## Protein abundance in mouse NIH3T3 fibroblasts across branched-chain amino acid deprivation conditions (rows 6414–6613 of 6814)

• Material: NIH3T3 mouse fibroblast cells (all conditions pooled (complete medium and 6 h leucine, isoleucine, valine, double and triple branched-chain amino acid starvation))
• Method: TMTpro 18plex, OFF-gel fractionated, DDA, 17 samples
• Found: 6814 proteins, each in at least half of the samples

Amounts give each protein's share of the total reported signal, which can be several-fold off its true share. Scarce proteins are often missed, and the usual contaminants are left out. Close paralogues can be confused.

• Two pore calcium channel protein 1 (Tpcn1) [Q9EQJ0] [1.5 ppm]
• Putative Polycomb group protein ASXL3 (Asxl3) [Q8C4A5] [1.5 ppm]
• Serine/threonine-protein kinase haspin (Haspin) [Q9Z0R0] [1.5 ppm]
• Chondroitin sulfate N-acetylgalactosaminyltransferase 1 (Csgalnact1) [Q8BJQ9] [1.5 ppm]
• Immunoglobulin-like and fibronectin type III domain-containing protein 1 (Igfn1) [Q3KNY0] [1.5 ppm]
• UDP-GalNAc:beta-1,3-N-acetylgalactosaminyltransferase 2 (B3galnt2) [Q8BG28] [1.5 ppm]
• Fibroblast growth factor receptor substrate 2 (Frs2) [Q8C180] [1.5 ppm]
• BTB/POZ domain-containing protein 3 (Btbd3) [Q3TSN9] [1.4 ppm]
• WD repeat domain phosphoinositide-interacting protein 4 (Wdr45) [A0A140LIN0] [1.4 ppm]
• Ankyrin repeat and SOCS box protein 8 (Asb8) [A0A0R4J1W1] [1.4 ppm]
• Histone H2B type 3-B (H2bc26) [Q8CGP0] [1.4 ppm]
• Rho GTPase-activating protein 32 (Arhgap32) [Q811P8] [1.4 ppm]
• Partitioning defective 6 homolog gamma (Pard6g) [Q9JK84] [1.4 ppm]
• F-box only protein 9 (Fbxo9) [Q8BK06] [1.4 ppm]
• Collagen alpha-1(III) chain (Col3a1) [P08121] [1.4 ppm]
• Peptidyl-prolyl cis-trans isomerase FKBP14 (Fkbp14) [P59024] [1.4 ppm]
• Centrosome-associated protein CEP250 (Cep250) [A3KGJ7] [1.4 ppm]
• Putative ATP-dependent RNA helicase DHX57 (Dhx57) [Q6P5D3] [1.4 ppm]
• Centriolin (Cntrl) [R4GML4] [1.4 ppm]
• Transmembrane protein 192 (Tmem192) [A0A1B0GS44] [1.4 ppm]
• Antigen peptide transporter 2 (Tap2) [P36371] [1.4 ppm]
• Protein tyrosine phosphatase, receptor type, f polypeptide (PTPRF),-interacting protein (liprin), alpha 4 (Ppfia4) [A0A087WPM2] [1.4 ppm]
• Peroxisome assembly protein 12 (Pex12) [Q8VC48] [1.4 ppm]
• Cardiolipin synthase (CMP-forming) (Crls1) [Q80ZM8] [1.4 ppm]
• Predicted gene, EG434179 (Zfp975) [Q6NVD6] [1.4 ppm]
• Rho GTPase-activating protein 42 (Arhgap42) [B2RQE8] [1.4 ppm]
• Serine/threonine-protein phosphatase 6 regulatory subunit 2 (Ppp6r2) [A0A5F8MQ25] [1.4 ppm]
• 3-beta-hydroxysteroid-Delta(8),Delta(7)-isomerase (Ebp) [P70245] [1.4 ppm]
• Lon protease homolog 2, peroxisomal (Lonp2) [Q9DBN5] [1.4 ppm]
• Trafficking kinesin-binding protein 1 (Trak1) [A0A1B0GRS7] [1.3 ppm]
• Mis18-binding protein 1 (Mis18bp1) [Q80WQ8] [1.3 ppm]
• Kelch domain-containing protein 10 (Klhdc10) [Q6PAR0] [1.3 ppm]
• Centlein (Cntln) [A2AM05] [1.3 ppm]
• REST corepressor 3 (Rcor3) [A0A0A6YWP7] [1.3 ppm]
• Protein-L-isoaspartate O-methyltransferase domain-containing protein 2 (Pcmtd2) [Q8BHD8] [1.3 ppm]
• RIKEN cDNA 1110004F10 gene (1110004F10Rik) [A0A0U1RPJ7] [1.3 ppm]
• Leucine-rich repeats and immunoglobulin-like domains protein 2 (Lrig2) [B2RRI5] [1.3 ppm]
• Periostin (Postn) [Q62009] [1.3 ppm]
• Progesterone immunomodulatory-binding factor 1 (Pibf1) [E9Q6K3] [1.3 ppm]
• Cyclin-dependent kinase 16 (Cdk16) [Q04735] [1.3 ppm]
• SH3 domain-binding protein 4 (Sh3bp4) [Q921I6] [1.3 ppm]
• Protein KHNYN (Khnyn) [A0A2I3BPI4] [1.3 ppm]
• Membrane-bound transcription factor site-1 protease (Mbtps1) [Q9WTZ2] [1.3 ppm]
• RNA exonuclease 1 homolog (Rexo1) [Q7TT28] [1.3 ppm]
• DNA repair protein XRCC2 (Xrcc2) [Q9CX47] [1.3 ppm]
• Chromodomain helicase DNA-binding protein 3 (Chd3) [A0A5F8MQ82] [1.3 ppm]
• MIT domain-containing protein 1 (Mitd1) [Q8VDV8] [1.3 ppm]
• Akirin-1 (Akirin1) [Q99LF1] [1.3 ppm]
• Zinc finger protein 608 (Znf608) [Q56A10] [1.3 ppm]
• Zinc finger protein 691 (Zfp691) [A2A7P4] [1.3 ppm]
• Liprin-beta-2 (Ppfibp2) [G3X957] [1.3 ppm]
• Vacuolar protein sorting 13D (Vps13d) [B1ART2] [1.3 ppm]
• Rho GTPase-activating protein 39 (Arhgap39) [G3X932] [1.3 ppm]
• Exonuclease 3'-5' domain-containing protein 2 (Exd2) [Q8VEG4] [1.3 ppm]
• Protein EOLA1 (Eola1) [Q9D1F3] [1.3 ppm]
• Transmembrane protein 87B (Tmem87b) [Q8BKU8] [1.3 ppm]
• Transcription initiation factor TFIID subunit 2 (Taf2) [Q8C176] [1.3 ppm]
• ORM1-like protein 1 (Ormdl1) [Q921I0] [1.3 ppm]
• E3 ubiquitin-protein ligase RNF123 (Rnf123) [Q5XPI3] [1.2 ppm]
• Telomeric repeat-binding factor 1 (Terf1) [P70371] [1.2 ppm]
• Zinc finger protein 865 (Zfp865) [H9KUY5] [1.2 ppm]
• Neurotrophic factor BDNF precursor form (Bdnf) [P21237] [1.2 ppm]
• Actin-related protein 3B (Actr3b) [Q641P0] [1.2 ppm]
• Mitochondrial outer membrane protein SLC25A46 (Slc25a46) [A0A3Q4L2U5] [1.2 ppm]
• 6-phosphofructo-2-kinase/fructose-2,6-bisphosphatase 4 (Pfkfb4) [Q6DTY7] [1.2 ppm]
• YY1-associated factor 2 (Yaf2) [Q99LW6] [1.2 ppm]
• Elongation of very long chain fatty acids protein (Elovl6) [A0A0G2JFE8] [1.2 ppm]
• Protein Hook homolog 2 (Hook2) [A0A1B0GSU8] [1.2 ppm]
• Protein capicua homolog (Cic) [Q924A2] [1.2 ppm]
• Zinc finger protein 871 (Zfp871) [G5E905] [1.2 ppm]
• Arrestin domain-containing protein 1 (Arrdc1) [Q99KN1] [1.2 ppm]
• Lysophospholipid acyltransferase LPCAT4 (Lpcat4) [Q6NVG1] [1.2 ppm]
• NEDD4-binding protein 2 (N4bp2) [A0A0J9YUP5] [1.2 ppm]
• Centriole and centriolar satellite protein OFD1 (Ofd1) [A2AEG2] [1.2 ppm]
• Cysteine-rich protein 2-binding protein (Kat14) [Q8CID0] [1.2 ppm]
• Breast cancer metastasis-suppressor 1-like protein (Brms1l) [Q3U1T3] [1.2 ppm]
• Zinc finger and BTB domain-containing protein 7B (Zbtb7b) [Q64321] [1.2 ppm]
• Ubiquitin-conjugating enzyme E2 T (Ube2t) [Q9CQ37] [1.2 ppm]
• Zinc finger CCCH domain-containing protein 8 (Zc3h8) [Q9JJ48] [1.2 ppm]
• Zinc finger and BTB domain-containing protein 41 (Zbtb41) [A0A0G2JEJ7] [1.2 ppm]
• Platelet endothelial aggregation receptor 1 (Pear1) [Q8VIK5] [1.2 ppm]
• Histone-lysine N-methyltransferase SUV39H1 (Suv39h1) [O54864] [1.2 ppm]
• Myc proto-oncogene protein (Myc) [P01108] [1.2 ppm]
• SH3 domain-binding protein 2 (Sh3bp2) [E9QJU7] [1.2 ppm]
• Zinc finger protein OZF (Znf146) [Q8BQN6] [1.2 ppm]
• Serine/threonine-protein phosphatase 2A 55 kDa regulatory subunit B delta isoform (Ppp2r2d) [G3UXS9] [1.2 ppm]
• Family with sequence similarity 171, member A1 (Fam171a1) [A2ATL0] [1.2 ppm]
• Sphingosine kinase 2 (Sphk2) [Q9JIA7] [1.2 ppm]
• Kelch repeat and BTB domain-containing protein 4 (Kbtbd4) [Q8R179] [1.2 ppm]
• SPT20 SAGA complex component (Supt20) [A0A0G2JEY3] [1.2 ppm]
• Epidermal growth factor receptor (Egfr) [Q01279] [1.2 ppm]
• Proto-oncogene c-Rel (Rel) [A4QPD3] [1.2 ppm]
• Probable ATP-dependent RNA helicase DHX34 (Dhx34) [Q9DBV3] [1.1 ppm]
• GATOR1 complex protein DEPDC5 (Depdc5) [P61460] [1.1 ppm]
• Glycerol kinase 5 (Gk5) [Q8BX05] [1.1 ppm]
• UDP-glucuronosyltransferase 1A1 (Ugt1a1) [Q63886] [1.1 ppm]
• Transcription factor MafF (Maff) [O54791] [1.1 ppm]
• Dystrophin (Dmd) [P11531] [1.1 ppm]
• Ubinuclein-1 (Ubn1) [Q4G0F8] [1.1 ppm]
• Matrilin-2 (Matn2) [O08746] [1.1 ppm]
• Solute carrier family 41 member 2 (Slc41a2) [Q8BYR8] [1.1 ppm]
• Centrosomal protein of 78 kDa (Cep78) [Q6IRU7] [1.1 ppm]
• Tubulin epsilon chain (Tube1) [Q9D6T1] [1.1 ppm]
• Zinc finger homeobox protein 2 (Zfhx2) [Q2MHN3] [1.1 ppm]
• Guanine nucleotide exchange factor VAV2 (Vav2) [Q60992] [1.1 ppm]
• GTP-binding nuclear protein Ran (1700009N14Rik) [Q14AA6] [1.1 ppm]
• E3 SUMO-protein ligase PIAS3 (Pias3) [O54714] [1.1 ppm]
• Transmembrane protein 177 (Tmem177) [Q8BPE4] [1.1 ppm]
• Akirin-2 (Akirin2) [B1AXD8] [1.1 ppm]
• Pleckstrin homology domain-containing, family A member 5 (Plekha5) [E9Q6H8] [1.1 ppm]
• Peptide-N(4)-(N-acetyl-beta-glucosaminyl)asparagine amidase (Ngly1) [Q9JI78] [1.1 ppm]
• Vezatin (Vezt) [Q3ZK22] [1.1 ppm]
• KAT8 regulatory NSL complex subunit 1 (Kansl1) [Q80TG1] [1.1 ppm]
• Centrobin (Cntrob) [Q8CB62] [1.1 ppm]
• Probable proline--tRNA ligase, mitochondrial (Pars2) [Q8CFI5] [1.1 ppm]
• Round spermatid basic protein 1-like (Rsbn1l) [D3Z0K6] [1.1 ppm]
• Zinc finger protein 652 (Znf652) [Q5DU09] [1.1 ppm]
• Chromodomain-helicase-DNA-binding protein 9 (Chd9) [Q8BYH8] [1.1 ppm]
• Kelch-like protein 25 (Klhl25) [Q8R2P1] [1.1 ppm]
• N-acetylated alpha-linked acidic dipeptidase-like 2 (Naaladl2) [A0A0N4SUJ3] [1.1 ppm]
• N-acetyltransferase ESCO1 (Esco1) [Q69Z69] [1 ppm]
• Heat shock 70 kDa protein 12B (Hspa12b) [Q9CZJ2] [1 ppm]
• Zinc finger BED domain-containing protein 6 (Zbed6) [D2EAC2] [1 ppm]
• Adhesion G protein-coupled receptor L1 (Adgrl1) [Q80TR1] [1 ppm]
• Mdm2-binding protein (Mtbp) [Q8BJS8] [1 ppm]
• Protein O-mannosyl-transferase 2 (Pomt2) [Q8BGQ4] [1 ppm]
• Cytochrome P450 26C1 (Cyp26c1) [B2RXA7] [1 ppm]
• Fatty-acid amide hydrolase 1 (Faah) [O08914] [1 ppm]
• Forkhead box N2 (Foxn2) [E9Q7L6] [1 ppm]
• Plastin-1 (Pls1) [Q3V0K9] [1 ppm]
• Sideroflexin-2 (Sfxn2) [Q925N2] [1 ppm]
• Transmembrane protein 94 (Tmem94) [A0A668KL57] [1 ppm]
• RNA pseudouridylate synthase domain-containing protein 1 (Rpusd1) [Q8VCZ8] [1 ppm]
• Potassium voltage-gated channel subfamily H member 1 (Kcnh1) [A0A1L1M1J8] [0.99 ppm]
• Heat shock 70 kDa protein 1-like (Hspa1l) [P16627] [0.99 ppm]
• SAC3 domain-containing protein 1 (Sac3d1) [G5E8Q7] [0.99 ppm]
• Fibromodulin (Fmod) [P50608] [0.99 ppm]
• Ras-related protein Rab-3A (Rab3a) [P63011] [0.99 ppm]
• Oxysterol-binding protein (Osbpl7) [A2A716] [0.98 ppm]
• Archaemetzincin-2 (Amz2) [B1AT60] [0.98 ppm]
• Zinc finger protein 275 (Zfp275) [G3X904] [0.98 ppm]
• Protein mono-ADP-ribosyltransferase PARP14 (Parp14) [Q2EMV9] [0.98 ppm]
• RAC-gamma serine/threonine-protein kinase (Akt3) [Q9WUA6] [0.98 ppm]
• Mitochondrial translation release factor in rescue (Mtrfr) [Q80VP5] [0.97 ppm]
• Predicted gene 5414 (Gm5414) [Q6IFZ8] [0.97 ppm]
• LanC-like protein 3 (Lancl3) [Q8CD19] [0.97 ppm]
• Coiled-coil domain-containing protein R3HCC1L (R3hcc1l) [Q8BJM3] [0.97 ppm]
• Cytotoxic granule associated RNA binding protein TIA1 (Tia1) [P52912] [0.97 ppm]
• DNA repair-scaffolding protein (Spidr) [Q8BGX7] [0.97 ppm]
• ATPase family, AAA domain-containing 2B (Atad2b) [E9Q166] [0.97 ppm]
• Inactive tyrosine-protein kinase PRAG1 (Prag1) [Q571I4] [0.97 ppm]
• Ectoderm-neural cortex protein 1 (Enc1) [O35709] [0.96 ppm]
• Pleckstrin homology domain-containing family H member 2 (Plekhh2) [Q8C115] [0.96 ppm]
• non-specific serine/threonine protein kinase (Mast2) [A0A668KL31] [0.96 ppm]
• TATA-box-binding protein-associated factor 4 (Taf4) [A0A2I3BPN6] [0.96 ppm]
• Methylcrotonoyl-CoA carboxylase subunit alpha, mitochondrial (Mccc1) [Q99MR8] [0.95 ppm]
• Nucleus accumbens-associated protein 2 (Nacc2) [Q9DCM7] [0.95 ppm]
• Sodium channel modifier 1 (Scnm1) [Q8K136] [0.95 ppm]
• GPI inositol-deacylase (Pgap1) [Q3UUQ7] [0.95 ppm]
• Type II inositol 3,4-bisphosphate 4-phosphatase (Inpp4b) [Q6P1Y8] [0.95 ppm]
• MAX gene-associated protein (Mga) [E9QLG3] [0.95 ppm]
• Repulsive guidance molecule B (Rgmb) [Q7TQ33] [0.95 ppm]
• Ensconsin (Map7) [E9QMU3] [0.94 ppm]
• Plexin-D1 (Plxnd1) [Q3UH93] [0.94 ppm]
• Citrate synthase (Csl) [Q80X68] [0.94 ppm]
• SOSS complex subunit B1 (Nabp2) [E9Q1I2] [0.94 ppm]
• protein-tyrosine-phosphatase (Ptprm) [Q68FM4] [0.93 ppm]
• Proteinase-activated receptor 1 (F2r) [P30558] [0.93 ppm]
• Splicing factor ESS-2 homolog (Ess2) [Q3UFM6] [0.93 ppm]
• RNA-binding motif protein, X-linked 2 (Rbmx2) [Q8R0F5] [0.93 ppm]
• Major facilitator superfamily domain-containing protein 6 (Mfsd6) [D3Z183] [0.93 ppm]
• Centromere protein X (Cenpx) [A2AC07] [0.93 ppm]
• Mucin-2 (Muc2) [Q80Z19] [0.93 ppm]
• Helicase POLQ-like (Helq) [F7DCU7] [0.92 ppm]
• CREB-regulated transcription coactivator 1 (Crtc1) [Q68ED7] [0.92 ppm]
• Inhibitor of nuclear factor kappa-B kinase subunit epsilon (Ikbke) [Q9R0T8] [0.92 ppm]
• Period circadian protein homolog 1 (Per1) [O35973] [0.91 ppm]
• Di-N-acetylchitobiase (Ctbs) [Q8R242] [0.91 ppm]
• RUN domain-containing protein 1 (Rundc1) [Q0VDN7] [0.91 ppm]
• 14-3-3 protein sigma (Sfn) [O70456] [0.9 ppm]
• Interleukin-4 receptor subunit alpha (Il4r) [P16382] [0.9 ppm]
• Uncharacterized protein C9orf85 homolog (Q9CQ90) [0.9 ppm]
• Zinc finger protein 521 (Znf521) [Q6KAS7] [0.89 ppm]
• Acyl-CoA dehydrogenase family member 10 (Acad10) [Q8K370] [0.89 ppm]
• Serine/threonine-protein kinase Nek6 (Nek6) [A2ATN9] [0.88 ppm]
• Neurosecretory protein VGF (Vgf) [Q0VGU4] [0.87 ppm]
• Axin-1 (Axin1) [O35625] [0.87 ppm]
• GTP-binding protein 10 (Gtpbp10) [Q8K013] [0.87 ppm]
• Dynein axonemal heavy chain 3 (Dnah3) [A0A140LIN9] [0.87 ppm]
• E3 ubiquitin-protein ligase TM129 (Tmem129) [Q8K304] [0.87 ppm]
• Histocompatibility 13 (H13) [A3KGR9] [0.86 ppm]
• Peroxisomal ATPase PEX6 (Pex6) [Q99LC9] [0.86 ppm]
• Spindlin interactor and repressor of chromatin-binding protein (Spindoc) [A0A494BBB2] [0.86 ppm]
• Ena/VASP-like protein (Evl) [A0A1Y7VJA2] [0.86 ppm]
• Serine/threonine-protein kinase SIK2 (Sik2) [Q8CFH6] [0.85 ppm]
• Mothers against decapentaplegic homolog 5 (Smad5) [P97454] [0.85 ppm]
• Dystrobrevin (Dtna) [A0A1Y7VJN9] [0.85 ppm]
• Unconventional myosin-XV (Myo15a) [Q9QZZ4] [0.85 ppm]
• FHF complex subunit HOOK-interacting protein 1B (Fhip1b) [F8WHJ1] [0.84 ppm]
• Transmembrane protein 18 (Tmem18) [Q3TUD9] [0.84 ppm]